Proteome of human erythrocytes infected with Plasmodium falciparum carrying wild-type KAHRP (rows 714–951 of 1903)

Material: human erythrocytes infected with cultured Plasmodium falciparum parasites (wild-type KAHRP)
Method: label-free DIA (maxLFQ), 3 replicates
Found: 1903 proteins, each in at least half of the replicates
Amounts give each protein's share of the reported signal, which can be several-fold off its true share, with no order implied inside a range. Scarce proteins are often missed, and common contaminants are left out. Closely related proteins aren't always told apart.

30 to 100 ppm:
A1BG (Alpha-1B-glycoprotein) from Homo sapiens; AMBP (Protein AMBP) from Homo sapiens; CHMP2A (Charged multivesicular body protein 2a) from Homo sapiens; CTSE (Cathepsin E) from Homo sapiens; DDI2 (Protein DDI1 homolog 2) from Homo sapiens; FAM114A2 (Protein FAM114A2) from Homo sapiens; FN3KRP (Ketosamine-3-kinase) from Homo sapiens; HPRT1 (Hypoxanthine-guanine phosphoribosyltransferase) from Homo sapiens.
HSP90AA1 (Heat shock protein HSP 90-alpha) from Homo sapiens; LCP2 (Lymphocyte cytosolic protein 2) from Homo sapiens; LXN (Latexin) from Homo sapiens; MPST (3-mercaptopyruvate sulfurtransferase) from Homo sapiens; PFLG_00099 (Nucleoporin nup100/nsp100) from Plasmodium falciparum; PFLG_00239 (Uncharacterized protein) from Plasmodium falciparum; PFLG_00609 (RNA helicase) from Plasmodium falciparum; PFLG_00683 (ATP-dependent metalloprotease) from Plasmodium falciparum.
PFLG_00781 (Myosin-A) from Plasmodium falciparum; PFLG_00926 (Dolichyl-diphosphooligosaccharide--protein glycosyltransferase subunit 1) from Plasmodium falciparum; PFLG_01185 (NOT family protein) from Plasmodium falciparum; PFLG_01418 (H/ACA ribonucleoprotein complex subunit) from Plasmodium falciparum; PFLG_01585 (Uncharacterized protein) from Plasmodium falciparum; PFLG_01603 (Pescadillo homolog) from Plasmodium falciparum; PFLG_01851 (Rhoptry protein) from Plasmodium falciparum; PFLG_01937 (Malaria antigen) from Plasmodium falciparum.
PFLG_01995 (Cysteine protease) from Plasmodium falciparum; PFLG_02051 (dihydrolipoyllysine-residue succinyltransferase) from Plasmodium falciparum; PFLG_02178 (Uncharacterized protein) from Plasmodium falciparum; PFLG_02428 (Proteasome) from Plasmodium falciparum; PFLG_02647 (Ubiquitin-like domain-containing protein) from Plasmodium falciparum; PFLG_02704 (ATP-dependent RNA helicase) from Plasmodium falciparum; PFLG_02763 (Glutathione reductase) from Plasmodium falciparum; PFLG_02771 (Asparagine-rich protein) from Plasmodium falciparum.
PFLG_02774 (ATP-dependent DEAD/H RNA helicase) from Plasmodium falciparum; PFLG_02806 (DNA mismatch repair protein Msh2p) from Plasmodium falciparum; PFLG_02832 (Uncharacterized protein) from Plasmodium falciparum; PFLG_02989 (RNA binding protein) from Plasmodium falciparum; PIP4K2A (Phosphatidylinositol 5-phosphate 4-kinase type-2 alpha) from Homo sapiens; PLG (Plasminogen) from Homo sapiens; PSMB7 (Proteasome subunit beta type-7) from Homo sapiens; PSMC3 (26S proteasome regulatory subunit 6A) from Homo sapiens.
RAB6B (Ras-related protein Rab-6B) from Homo sapiens; RNF123 (E3 ubiquitin-protein ligase RNF123) from Homo sapiens; RTCA (RNA 3'-terminal phosphate cyclase) from Homo sapiens; STX7 (Syntaxin-7) from Homo sapiens; TXN (Thioredoxin) from Homo sapiens; UBA1 (Ubiquitin-like modifier-activating enzyme 1) from Homo sapiens.

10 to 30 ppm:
ACSL3 (Fatty acid CoA ligase Acsl3) from Homo sapiens; ALDH1A1 (Aldehyde dehydrogenase 1A1) from Homo sapiens; ANP32A (Acidic leucine-rich nuclear phosphoprotein 32 family member A) from Homo sapiens; APMAP (Adipocyte plasma membrane-associated protein) from Homo sapiens; ARL6IP1 (ADP-ribosylation factor-like protein 6-interacting protein 1) from Homo sapiens; ARL6IP5 (PRA1 family protein 3) from Homo sapiens; ATG3 (Ubiquitin-like-conjugating enzyme ATG3) from Homo sapiens; ATIC (Bifunctional purine biosynthesis protein ATIC) from Homo sapiens; ATP6V0A1 (V-type proton ATPase 116 kDa subunit a 1) from Homo sapiens; ATP6V0D1 (V-type proton ATPase subunit d 1) from Homo sapiens; ATP7A (Copper-transporting ATPase 1) from Homo sapiens; C2CD2L (Phospholipid transfer protein C2CD2L) from Homo sapiens; C9 (Complement component C9) from Homo sapiens; CAPZB (F-actin-capping protein subunit beta) from Homo sapiens; CARHSP1 (Calcium-regulated heat-stable protein 1) from Homo sapiens; CCT7 (T-complex protein 1 subunit eta) from Homo sapiens; CDC37 (Hsp90 co-chaperone Cdc37) from Homo sapiens; CLIC1 (Chloride intracellular channel protein 1) from Homo sapiens; CLNS1A (Methylosome subunit pICln) from Homo sapiens; CMPK1 (UMP-CMP kinase) from Homo sapiens; DDTL/DDT (D-dopachrome decarboxylase-like protein) from Homo sapiens; DENR (Density-regulated protein) from Homo sapiens.
DNAJC9 (DnaJ homolog subfamily C member 9) from Homo sapiens; DPP3 (Dipeptidyl peptidase 3) from Homo sapiens; EIF4B (Eukaryotic translation initiation factor 4B) from Homo sapiens; EPHX1 (Epoxide hydrolase 1) from Homo sapiens; FSCN1 (Fascin) from Homo sapiens; G6PD (Glucose-6-phosphate 1-dehydrogenase) from Homo sapiens; GABARAPL2 (Gamma-aminobutyric acid receptor-associated protein-like 2) from Homo sapiens; GCLM (Glutamate--cysteine ligase regulatory subunit) from Homo sapiens; GLIPR2 (Golgi-associated plant pathogenesis-related protein 1) from Homo sapiens; GOT1 (Aspartate aminotransferase, cytoplasmic) from Homo sapiens; GPS1 (COP9 signalosome complex subunit 1) from Homo sapiens; GSN (Gelsolin) from Homo sapiens; HINT1 (Adenosine 5'-monophosphoramidase HINT1) from Homo sapiens; HNRNPC (Heterogeneous nuclear ribonucleoproteins C1/C2) from Homo sapiens; HNRNPK (Heterogeneous nuclear ribonucleoprotein K) from Homo sapiens; HSD17B12 (Very-long-chain 3-oxoacyl-CoA reductase) from Homo sapiens; HSPA2 (Heat shock-related 70 kDa protein 2) from Homo sapiens; HSPA4 (Heat shock 70 kDa protein 4) from Homo sapiens; IPO9 (Importin-9) from Homo sapiens; JCHAIN (Immunoglobulin J chain) from Homo sapiens; KCNN4 (Intermediate conductance calcium-activated potassium channel protein 4) from Homo sapiens; LTA4H (Leukotriene A-4 hydrolase) from Homo sapiens.
MAPK1 (Mitogen-activated protein kinase 1) from Homo sapiens; MINPP1 (Multiple inositol polyphosphate phosphatase 1) from Homo sapiens; MOB1B/MOB1A (MOB kinase activator 1B) from Homo sapiens; NIF3L1 (NIF3-like protein 1) from Homo sapiens; NME2 (Nucleoside diphosphate kinase B) from Homo sapiens; PCBP2 (Poly(rC)-binding protein 2) from Homo sapiens; PFKL (ATP-dependent 6-phosphofructokinase, liver type) from Homo sapiens; PFLG_00029 (Cysteine protease) from Plasmodium falciparum; PFLG_00122 (Glutamate rich protein) from Plasmodium falciparum; PFLG_00184 (N-acetylgalactosaminide beta-1,3-galactosyltransferase) from Plasmodium falciparum; PFLG_00185 (Helicase) from Plasmodium falciparum; PFLG_00221 (Glutamate dehydrogenase) from Plasmodium falciparum; PFLG_00354 (SEC7 domain-containing protein) from Plasmodium falciparum; PFLG_00358 (CAMK/CDPK protein kinase) from Plasmodium falciparum; PFLG_00360 (serine--tRNA ligase) from Plasmodium falciparum; PFLG_00371 (DNA helicase) from Plasmodium falciparum; PFLG_00382 (L-dopachrome isomerase) from Plasmodium falciparum; PFLG_00425 (Erythrocyte membrane protein 1) from Plasmodium falciparum; PFLG_00464 (Uncharacterized protein) from Plasmodium falciparum; PFLG_00475 (Eukaryotic translation initiation factor 2A) from Plasmodium falciparum; PFLG_00539 (RING-type E3 ubiquitin transferase) from Plasmodium falciparum; PFLG_00546 (Cleavage and polyadenylation specificity factor subunit 2) from Plasmodium falciparum.
PFLG_00581 (MT-A70 family protein) from Plasmodium falciparum; PFLG_00638 (phosphoinositide 5-phosphatase) from Plasmodium falciparum; PFLG_00682 (Clathrin coat assembly protein) from Plasmodium falciparum; PFLG_00726 (Alanine--tRNA ligase) from Plasmodium falciparum; PFLG_00732 (Brix domain-containing protein) from Plasmodium falciparum; PFLG_00768 (Uncharacterized protein) from Plasmodium falciparum; PFLG_00785 (Myosin) from Plasmodium falciparum; PFLG_00829 (carnosine N-methyltransferase) from Plasmodium falciparum; PFLG_00852 (Uncharacterized protein) from Plasmodium falciparum; PFLG_00874 (Uncharacterized protein) from Plasmodium falciparum; PFLG_00932 (Uncharacterized protein) from Plasmodium falciparum; PFLG_00941 (Erythrocyte membrane-associated antigen) from Plasmodium falciparum; PFLG_01020 (DnaJ domain-containing protein) from Plasmodium falciparum; PFLG_01051 (Uncharacterized protein) from Plasmodium falciparum; PFLG_01053 (P-type ATPase) from Plasmodium falciparum; PFLG_01103 (P-loop containing nucleoside triphosphate hydrolase) from Plasmodium falciparum; PFLG_01147 (DUF676 domain-containing protein) from Plasmodium falciparum; PFLG_01179 (Actin) from Plasmodium falciparum; PFLG_01229 (Uncharacterized protein) from Plasmodium falciparum; PFLG_01244 (Wd repeat protein) from Plasmodium falciparum; PFLG_01249 (Transcription initiation factor IIA subunit 2) from Plasmodium falciparum; PFLG_01258 (Uncharacterized protein) from Plasmodium falciparum.
PFLG_01264 (Vacuolar protein-sorting protein VPS45) from Plasmodium falciparum; PFLG_01267 (Suppressor of forked domain-containing protein) from Plasmodium falciparum; PFLG_01291 (Merozoite surface protein 7) from Plasmodium falciparum; PFLG_01295 (Membrane skeletal protein IMC1) from Plasmodium falciparum; PFLG_01344 (Myb2 protein) from Plasmodium falciparum; PFLG_01368 (U2 snRNP auxiliary factor) from Plasmodium falciparum; PFLG_01386 (Methionyl/Valyl/Leucyl/Isoleucyl-tRNA synthetase anticodon-binding domain-containing protein) from Plasmodium falciparum; PFLG_01402 (Nucleoporin NUP313) from Plasmodium falciparum; PFLG_01501 (E1-E2_ATPase/hydrolase) from Plasmodium falciparum; PFLG_01547 (SCD domain-containing protein) from Plasmodium falciparum; PFLG_01586 (Eukaryotic translation initiation factor 2-alpha kinase PK4) from Plasmodium falciparum; PFLG_01601 (60s ribosomal protein L7) from Plasmodium falciparum; PFLG_01620 (Gamma-adaptin) from Plasmodium falciparum; PFLG_01661 (Uncharacterized protein) from Plasmodium falciparum; PFLG_01668 (D-aminoacyl-tRNA deacylase) from Plasmodium falciparum; PFLG_01696 (Uncharacterized protein) from Plasmodium falciparum; PFLG_01697 (Uncharacterized protein) from Plasmodium falciparum; PFLG_01722 (E3 ubiquitin protein ligase) from Plasmodium falciparum; PFLG_01817 (RanBD1 domain-containing protein) from Plasmodium falciparum; PFLG_01850 (Ribonuclease) from Plasmodium falciparum; PFLG_01889 (histone deacetylase) from Plasmodium falciparum; PFLG_01904 (Uncharacterized protein) from Plasmodium falciparum.
PFLG_01955 (Splicing factor) from Plasmodium falciparum; PFLG_01976 (Aminomethyltransferase) from Plasmodium falciparum; PFLG_01985 (Ubiquinol cytochrome c oxidoreductase) from Plasmodium falciparum; PFLG_02018 (PX domain-containing protein) from Plasmodium falciparum; PFLG_02065 (Asparagine-rich antigen) from Plasmodium falciparum; PFLG_02100 (Uncharacterized protein) from Plasmodium falciparum; PFLG_02101 (DNA replication licensing factor MCM6) from Plasmodium falciparum; PFLG_02113 (Lipoamide acyltransferase component of branched-chain alpha-keto acid dehydrogenase complex, mitochondrial) from Plasmodium falciparum; PFLG_02134 (Asparagine-rich protein) from Plasmodium falciparum; PFLG_02139 (Endonuclease/exonuclease/phosphatase) from Plasmodium falciparum; PFLG_02157 (THO complex subunitTHOC2 C-terminal domain-containing protein) from Plasmodium falciparum; PFLG_02167 (Minichromosome maintenance protein 3) from Plasmodium falciparum; PFLG_02212 (N-acyl-phosphatidylethanolamine-hydrolyzing phospholipase D) from Plasmodium falciparum; PFLG_02225 (Trophozoite antigen) from Plasmodium falciparum; PFLG_02230 (Splicing factor) from Plasmodium falciparum; PFLG_02231 (Dual-specificity protein phosphatase) from Plasmodium falciparum; PFLG_02233 (Nucleoporin NUP116/NSP116) from Plasmodium falciparum; PFLG_02239 (Early transcribed membrane protein 2) from Plasmodium falciparum; PFLG_02247 (Nuclear formin-like protein) from Plasmodium falciparum; PFLG_02275 (histone deacetylase) from Plasmodium falciparum; PFLG_02328 (Glutaredoxin domain-containing protein) from Plasmodium falciparum; PFLG_02330 (Uncharacterized protein) from Plasmodium falciparum.
PFLG_02342 (aspartyl aminopeptidase) from Plasmodium falciparum; PFLG_02368 (DNA replication licensing factor MCM2) from Plasmodium falciparum; PFLG_02374 (Uncharacterized protein) from Plasmodium falciparum; PFLG_02404 (Uncharacterized protein) from Plasmodium falciparum; PFLG_02409 (Uncharacterized protein) from Plasmodium falciparum; PFLG_02414 (PR7 protein) from Plasmodium falciparum; PFLG_02447 (Trophozoite antigen R45) from Plasmodium falciparum; PFLG_02512 (tRNA-binding domain-containing protein) from Plasmodium falciparum; PFLG_02516 (DNA-directed RNA polymerase) from Plasmodium falciparum; PFLG_02580 (Glycine--tRNA ligase) from Plasmodium falciparum; PFLG_02586 (Ubiquitin-activating enzyme E1 2) from Plasmodium falciparum; PFLG_02620 (Uncharacterized protein) from Plasmodium falciparum; PFLG_02681 (histidine--tRNA ligase) from Plasmodium falciparum; PFLG_02728 (Uncharacterized protein) from Plasmodium falciparum; PFLG_02752 (Uncharacterized protein) from Plasmodium falciparum; PFLG_02781 (Ribonucleoside-diphosphate reductase) from Plasmodium falciparum; PFLG_02807 (Magnesium transporter) from Plasmodium falciparum; PFLG_02828 (DNA replication licensing factor mcm4) from Plasmodium falciparum; PFLG_02855 (Uncharacterized protein) from Plasmodium falciparum; PFLG_02858 (Uncharacterized protein) from Plasmodium falciparum; PFLG_02979 (Uncharacterized protein) from Plasmodium falciparum; PFLG_03002 (Uncharacterized protein) from Plasmodium falciparum.
PFLG_03007 (Importin N-terminal domain-containing protein) from Plasmodium falciparum; PFLG_03022 (Protein phosphatase 2C) from Plasmodium falciparum; PFLG_03025 (Uncharacterized protein) from Plasmodium falciparum; PFLG_03067 (DNA-binding chaperone) from Plasmodium falciparum; PFLG_03081 (Uncharacterized protein) from Plasmodium falciparum; PFLG_03092 (Uncharacterized protein) from Plasmodium falciparum; PFLG_03145 (Uncharacterized protein) from Plasmodium falciparum; PITPNB (Phosphatidylinositol transfer protein beta isoform) from Homo sapiens; PKLR (Pyruvate kinase PKLR) from Homo sapiens; PKM (Pyruvate kinase PKM) from Homo sapiens; PPP2R5D (Serine/threonine-protein phosphatase 2A 56 kDa regulatory subunit delta isoform) from Homo sapiens; PRMT5 (Protein arginine N-methyltransferase 5) from Homo sapiens; PSME1 (Proteasome activator complex subunit 1) from Homo sapiens; PSME2 (Proteasome activator complex subunit 2) from Homo sapiens; PTPA (Serine/threonine-protein phosphatase 2A activator) from Homo sapiens; RAB22A (Ras-related protein Rab-22A) from Homo sapiens; RAB5A (Ras-related protein Rab-5A) from Homo sapiens; RPIA (Ribose-5-phosphate isomerase) from Homo sapiens; RPS18 (Small ribosomal subunit protein uS13) from Homo sapiens; RTN4 (Reticulon-4) from Homo sapiens; SEC14L4 (SEC14-like protein 4) from Homo sapiens; SERPING1 (Plasma protease C1 inhibitor) from Homo sapiens.
SH3BGRL (Adapter SH3BGRL) from Homo sapiens; SKP1 (S-phase kinase-associated protein 1) from Homo sapiens; SLC43A1 (Large neutral amino acids transporter small subunit 3) from Homo sapiens; SSR1 (Translocon-associated protein subunit alpha) from Homo sapiens; STX4 (Syntaxin-4) from Homo sapiens; STXBP3 (Syntaxin-binding protein 3) from Homo sapiens; SYNGR2 (Synaptogyrin-2) from Homo sapiens; THEM6 (Protein THEM6) from Homo sapiens; TMED4 (Transmembrane emp24 domain-containing protein 4) from Homo sapiens; TUBA8 (Tubulin alpha-8 chain) from Homo sapiens; TXNDC5 (Thioredoxin domain-containing protein 5) from Homo sapiens; UBE2I (SUMO-conjugating enzyme UBC9) from Homo sapiens; VAT1 (Synaptic vesicle membrane protein VAT-1 homolog) from Homo sapiens; WDR77 (Methylosome protein WDR77) from Homo sapiens; XPO7 (Exportin-7) from Homo sapiens; YARS1 (Tyrosine--tRNA ligase, cytoplasmic) from Homo sapiens.